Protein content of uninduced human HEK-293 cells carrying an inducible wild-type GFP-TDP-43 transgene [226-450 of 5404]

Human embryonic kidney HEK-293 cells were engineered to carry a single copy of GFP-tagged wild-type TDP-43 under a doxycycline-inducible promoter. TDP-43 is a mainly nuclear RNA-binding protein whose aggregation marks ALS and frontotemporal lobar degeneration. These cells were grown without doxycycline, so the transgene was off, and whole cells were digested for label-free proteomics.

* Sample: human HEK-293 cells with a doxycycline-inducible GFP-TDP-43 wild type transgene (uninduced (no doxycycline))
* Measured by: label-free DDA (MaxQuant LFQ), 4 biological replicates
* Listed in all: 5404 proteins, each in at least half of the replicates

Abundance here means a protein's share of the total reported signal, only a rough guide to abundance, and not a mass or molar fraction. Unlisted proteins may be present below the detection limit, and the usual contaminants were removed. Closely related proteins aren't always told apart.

Dolichyl-diphosphooligosaccharide--protein glycosyltransferase subunit 1 (RPN1): 0.085%; Calumenin (CALU): 0.084%; Nuclear migration protein nudC (NUDC): 0.084%; Adenosine 5'-monophosphoramidase HINT1 (HINT1): 0.084%; RNA cytosine C(5)-methyltransferase NSUN2 (NSUN2): 0.084%; Tyrosine--tRNA ligase, cytoplasmic (YARS1): 0.083%; Kinesin-1 heavy chain (KIF5B): 0.083%; Serine/arginine-rich splicing factor 1 (SRSF1): 0.083%; Annexin A2 (ANXA2/ANXA2P2): 0.083%; Nucleoprotein TPR (TPR): 0.083%; Adenylate kinase 2, mitochondrial (AK2): 0.082%; Delta-1-pyrroline-5-carboxylate synthase (ALDH18A1): 0.082%; Small ribosomal subunit protein uS10 (RPS20): 0.082%; Proteasome subunit alpha type-5 (PSMA5): 0.082%; Small ribosomal subunit protein uS15 (RPS13): 0.082%; Ezrin (EZR): 0.081%; Serine-threonine kinase receptor-associated protein (STRAP): 0.081%; Serine/arginine-rich splicing factor 3 (SRSF3): 0.081%; Thioredoxin domain-containing protein 5 (TXNDC5): 0.079%; Peptidyl-prolyl cis-trans isomerase B (PPIB): 0.078%; Tubulin-specific chaperone A (TBCA): 0.078%; Myosin light polypeptide 6 (MYL6): 0.078%; Leukotriene A-4 hydrolase (LTA4H): 0.078%; Enhancer of rudimentary homolog (ERH): 0.078%; Eukaryotic translation initiation factor 3 subunit B (EIF3B): 0.077%; Histone-binding protein RBBP4 (RBBP4): 0.077%; Dihydrolipoyl dehydrogenase, mitochondrial (DLD): 0.077%; Heterogeneous nuclear ribonucleoprotein A0 (HNRNPA0): 0.077%; Far upstream element-binding protein 1 (FUBP1): 0.076%.
Polypyrimidine tract-binding protein 1 (PTBP1): 0.076%; Bifunctional phosphoribosylaminoimidazole carboxylase/phosphoribosylaminoimidazole succinocarboxamide synthetase (PAICS): 0.076%; Nascent polypeptide-associated complex subunit alpha (NACA): 0.075%; Splicing factor 3A subunit 1 (SF3A1): 0.075%; Ornithine aminotransferase, mitochondrial (OAT): 0.075%; Heat shock protein 75 kDa, mitochondrial (TRAP1): 0.074%; SERPINE1 mRNA-binding protein 1 (SERBP1): 0.074%; Inosine-5'-monophosphate dehydrogenase 2 (IMPDH2): 0.074%; Ubiquitin-conjugating enzyme E2 N (UBE2N/UBE2NL): 0.074%; Puromycin-sensitive aminopeptidase (NPEPPS): 0.073%; Arginine--tRNA ligase, cytoplasmic (RARS1): 0.073%; Heat shock protein 105 kDa (HSPH1): 0.073%; Stalled ribosome sensor GCN1 (GCN1): 0.073%; Structural maintenance of chromosomes protein 1A (SMC1A): 0.072%; Stathmin (STMN1): 0.072%; FACT complex subunit SPT16 (SUPT16H): 0.072%; Proteasome subunit alpha type-7 (PSMA7): 0.071%; RuvB-like 1 (RUVBL1): 0.071%; Valine--tRNA ligase (VARS1): 0.071%; Glutaredoxin-3 (GLRX3): 0.071%; Ran GTPase-activating protein 1 (RANGAP1): 0.071%; Small ribosomal subunit protein eS27 (RPS27): 0.071%; Caprin-1 (CAPRIN1): 0.071%; Eukaryotic translation initiation factor 3 subunit L (EIF3L): 0.07%; Isoleucine--tRNA ligase, cytoplasmic (IARS1): 0.07%; ATP-dependent RNA helicase DDX1 (DDX1): 0.07%; Serine/arginine-rich splicing factor 6 (SRSF6): 0.069%; Small ribosomal subunit protein uS7 (RPS5): 0.069%; Activated RNA polymerase II transcriptional coactivator p15 (SUB1): 0.069%.
Hepatoma-derived growth factor (HDGF): 0.069%; Large ribosomal subunit protein uL16 (RPL10): 0.069%; Cytoskeleton-associated protein 4 (CKAP4): 0.068%; Glucosidase 2 subunit beta (PRKCSH): 0.068%; Small ribosomal subunit protein eS6 (RPS6): 0.068%; Insulin receptor substrate 4 (IRS4): 0.068%; Actin, alpha skeletal muscle (ACTA1/ACTC1/ACTG2/…): 0.068%; Transaldolase (TALDO1): 0.068%; 14-3-3 protein sigma (SFN): 0.068%; Large ribosomal subunit protein eL18 (RPL18): 0.068%; TATA-binding protein-associated factor 2N (TAF15): 0.067%; Large ribosomal subunit protein uL2 (RPL8): 0.067%; DNA topoisomerase 1 (TOP1): 0.067%; Large ribosomal subunit protein eL19 (RPL19): 0.067%; Glutamine amidotransferase-like class 1 domain-containing protein 3, mitochondrial (GATD3): 0.066%; Small ribosomal subunit protein uS13 (RPS18): 0.066%; ATP-dependent RNA helicase DDX3X (DDX3X): 0.066%; Large ribosomal subunit protein eL13 (RPL13): 0.066%; Acetyl-CoA acetyltransferase, mitochondrial (ACAT1): 0.066%; Splicing factor 3B subunit 1 (SF3B1): 0.066%; Serine/arginine-rich splicing factor 9 (SRSF9): 0.065%; Multifunctional protein CAD (CAD): 0.065%; 28S rRNA (cytosine(4447)-C(5))-methyltransferase (NOP2): 0.065%; Large ribosomal subunit protein uL5 (RPL11): 0.064%; Small ribosomal subunit protein uS11 (RPS14): 0.064%; E3 SUMO-protein ligase RanBP2 (RANBP2): 0.063%; Structural maintenance of chromosomes protein 3 (SMC3): 0.063%; Importin-4 (IPO4): 0.063%; Non-selective voltage-gated ion channel VDAC2 (VDAC2): 0.063%.
Sarcoplasmic/endoplasmic reticulum calcium ATPase 2 (ATP2A2): 0.062%; Putative RNA-binding protein Luc7-like 2 (LUC7L2): 0.061%; Nucleolar protein 56 (NOP56): 0.061%; DNA replication licensing factor MCM3 (MCM3): 0.06%; Non-selective voltage-gated ion channel VDAC1 (VDAC1): 0.06%; Membrane-associated progesterone receptor component 1 (PGRMC1): 0.06%; Ras GTPase-activating-like protein IQGAP1 (IQGAP1): 0.06%; Large ribosomal subunit protein eL29 (RPL29): 0.059%; Nucleolar and coiled-body phosphoprotein 1 (NOLC1): 0.059%; Nuclear transport factor 2 (NUTF2): 0.059%; 26S proteasome non-ATPase regulatory subunit 11 (PSMD11): 0.059%; Large ribosomal subunit protein eL27 (RPL27): 0.059%; Large ribosomal subunit protein eL24 (RPL24): 0.059%; RuvB-like 2 (RUVBL2): 0.059%; RNA-splicing ligase RtcB homolog (RTCB): 0.058%; Polyadenylate-binding protein 4 (PABPC4): 0.058%; Large ribosomal subunit protein eL15 (RPL15): 0.058%; Eukaryotic translation initiation factor 2 subunit 3 (EIF2S3/EIF2S3B): 0.058%; Splicing factor U2AF 65 kDa subunit (U2AF2): 0.058%; Treacle protein (TCOF1): 0.058%; Serrate RNA effector molecule homolog (SRRT): 0.057%; 26S proteasome regulatory subunit 10B (PSMC6): 0.057%; KH domain-containing, RNA-binding, signal transduction-associated protein 1 (KHDRBS1): 0.057%; Histone H2A.V (H2AZ2/H2AZ1): 0.057%; Splicing factor 3B subunit 2 (SF3B2): 0.057%; FACT complex subunit SSRP1 (SSRP1): 0.057%; Tubulin beta-8 chain (TUBB8): 0.057%; Kinectin (KTN1): 0.057%; rRNA 2'-O-methyltransferase fibrillarin (FBL): 0.057%.
Annexin A5 (ANXA5): 0.056%; Large ribosomal subunit protein uL6 (RPL9): 0.056%; Splicing factor 3B subunit 3 (SF3B3): 0.056%; Nucleolar protein 58 (NOP58): 0.056%; Serine/arginine-rich splicing factor 2 (SRSF2): 0.056%; Eukaryotic translation initiation factor 3 subunit I (EIF3I): 0.056%; Cystatin-B (CSTB): 0.055%; Glutathione S-transferase omega-1 (GSTO1): 0.055%; Cytochrome c oxidase subunit 5A, mitochondrial (COX5A): 0.055%; Large ribosomal subunit protein uL24 (RPL26): 0.055%; RNA-binding motif protein, X chromosome (RBMX): 0.054%; High mobility group protein B1 (HMGB1/HMGB1P1): 0.054%; Phosphoribosylformylglycinamidine synthase (PFAS): 0.054%; Apoptosis-inducing factor 1, mitochondrial (AIFM1): 0.053%; Scaffold attachment factor B1 (SAFB): 0.053%; Aconitate hydratase, mitochondrial (ACO2): 0.053%; Myristoylated alanine-rich C-kinase substrate (MARCKS): 0.053%; Aspartate aminotransferase, mitochondrial (GOT2): 0.053%; Programmed cell death 6-interacting protein (PDCD6IP): 0.053%; Eukaryotic translation initiation factor 3 subunit G (EIF3G): 0.052%; Desmoplakin (DSP): 0.052%; Cytochrome b-c1 complex subunit 1, mitochondrial (UQCRC1): 0.052%; CTP synthase 1 (CTPS1): 0.052%; Glutamine--tRNA ligase (QARS1): 0.052%; Phenylalanine--tRNA ligase beta subunit (FARSB): 0.052%; BRCA2 and CDKN1A-interacting protein (BCCIP): 0.052%; ATP synthase peripheral stalk subunit d, mitochondrial (ATP5PD): 0.052%; DNA repair nuclease/redox regulator APEX1 (APEX1): 0.052%; Chromodomain-helicase-DNA-binding protein 4 (CHD4): 0.052%.
Pre-mRNA-processing factor 19 (PRPF19): 0.052%; Alanine--tRNA ligase, cytoplasmic (AARS1): 0.052%; SUMO-activating enzyme subunit 2 (UBA2): 0.052%; Eukaryotic translation initiation factor 3 subunit C (EIF3C/EIF3CL): 0.051%; Methionine--tRNA ligase, cytoplasmic (MARS1): 0.051%; MICOS complex subunit MIC60 (IMMT): 0.051%; Splicing factor 3A subunit 3 (SF3A3): 0.051%; Band 4.1-like protein 2 (EPB41L2): 0.051%; Electron transfer flavoprotein subunit alpha, mitochondrial (ETFA): 0.051%; Microtubule-associated protein 4 (MAP4): 0.051%; Cell division cycle 5-like protein (CDC5L): 0.051%; Small ribosomal subunit protein eS21 (RPS21): 0.051%; Vigilin (HDLBP): 0.05%; Aspartate--tRNA ligase, cytoplasmic (DARS1): 0.05%; Asparagine synthetase [glutamine-hydrolyzing] (ASNS): 0.05%; 26S proteasome regulatory subunit 6B (PSMC4): 0.05%; Glutamate dehydrogenase 1, mitochondrial (GLUD1/GLUD2): 0.05%; 26S proteasome regulatory subunit 8 (PSMC5): 0.05%; Cold shock domain-containing protein E1 (CSDE1): 0.05%; Cyclin-dependent kinase 1 (CDK1): 0.049%; La-related protein 1 (LARP1): 0.049%; DnaJ homolog subfamily A member 1 (DNAJA1): 0.049%; 26S proteasome regulatory subunit 7 (PSMC2): 0.049%; Nuclear mitotic apparatus protein 1 (NUMA1): 0.049%; Annexin A6 (ANXA6): 0.049%; Myb-binding protein 1A (MYBBP1A): 0.049%; Tubulin-folding cofactor B (TBCB): 0.048%; Proteasome activator complex subunit 3 (PSME3): 0.048%; Large ribosomal subunit protein eL28 (RPL28): 0.048%.
Adenylyl cyclase-associated protein 1 (CAP1): 0.048%; Microtubule-associated protein 1B (MAP1B): 0.048%; Transportin-1 (TNPO1): 0.047%; Peptidyl-prolyl cis-trans isomerase FKBP3 (FKBP3): 0.047%; Probable ATP-dependent RNA helicase DDX46 (DDX46): 0.047%; Reticulocalbin-1 (RCN1): 0.047%; 26S proteasome regulatory subunit 4 (PSMC1): 0.047%; Pyruvate dehydrogenase E1 component subunit beta, mitochondrial (PDHB): 0.047%; Tubulin beta-2B chain (TUBB2B): 0.047%; Small ribosomal subunit protein uS9 (RPS16): 0.047%; Carbonic anhydrase 2 (CA2): 0.047%; Chloride intracellular channel protein 1 (CLIC1): 0.047%; U1 small nuclear ribonucleoprotein 70 kDa (SNRNP70): 0.046%; Programmed cell death protein 5 (PDCD5): 0.046%; ATP-dependent 6-phosphofructokinase, platelet type (PFKP): 0.046%; Large ribosomal subunit protein uL13 (RPL13A/RPL13AP3): 0.046%; Protein SON (SON): 0.046%; Cytochrome c oxidase subunit 4 isoform 1, mitochondrial (COX4I1): 0.046%; NEDD8-conjugating enzyme Ubc12 (UBE2M): 0.045%; DnaJ homolog subfamily C member 7 (DNAJC7): 0.045%; Interleukin enhancer-binding factor 2 (ILF2): 0.045%; Obg-like ATPase 1 (OLA1): 0.045%; Proteasome subunit alpha type-1 (PSMA1): 0.045%; GMP synthase [glutamine-hydrolyzing] (GMPS): 0.045%; S-adenosylmethionine synthase isoform type-2 (MAT2A): 0.045%; Chromobox protein homolog 3 (CBX3): 0.045%; Sideroflexin-1 (SFXN1): 0.045%; Aspartate aminotransferase, cytoplasmic (GOT1): 0.045%; Ribosomal L1 domain-containing protein 1 (RSL1D1): 0.045%.
DNA replication licensing factor MCM7 (MCM7): 0.044%; Coatomer subunit alpha (COPA): 0.044%; DNA replication licensing factor MCM5 (MCM5): 0.044%; Double-stranded RNA-specific adenosine deaminase (ADAR): 0.044%; Structural maintenance of chromosomes protein 2 (SMC2): 0.044%; DNA damage-binding protein 1 (DDB1): 0.044%; 26S proteasome non-ATPase regulatory subunit 1 (PSMD1): 0.044%; Transcription factor BTF3 (BTF3): 0.044%; Dynactin subunit 2 (DCTN2): 0.043%; Cytochrome c oxidase subunit 5B, mitochondrial (COX5B): 0.043%; Gamma-enolase (ENO2): 0.043%; 26S proteasome non-ATPase regulatory subunit 2 (PSMD2): 0.043%; Eukaryotic translation initiation factor 2 subunit 1 (EIF2S1): 0.043%; Malate dehydrogenase, cytoplasmic (MDH1): 0.043%; Dystonin (DST): 0.042%; SAP domain-containing ribonucleoprotein (SARNP): 0.042%; Hypoxia up-regulated protein 1 (HYOU1): 0.042%; Heterogeneous nuclear ribonucleoprotein A/B (HNRNPAB): 0.042%; Nicotinamide phosphoribosyltransferase (NAMPT): 0.042%; 26S proteasome regulatory subunit 6A (PSMC3): 0.042%; Protein arginine N-methyltransferase 5 (PRMT5): 0.042%; Carbonyl reductase [NADPH] 1 (CBR1): 0.042%.